Title: Large ribosomal subunit protein bL28m (MRPL28) in Bos taurus

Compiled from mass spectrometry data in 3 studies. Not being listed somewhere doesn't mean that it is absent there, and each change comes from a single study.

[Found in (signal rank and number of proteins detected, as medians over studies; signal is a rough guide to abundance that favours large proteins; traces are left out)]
granulosa cells | #1200 of 4100 (1 study)
myoblasts | #1400 of 4800 (1 study)
kidney | #2600 of 5200 (1 study)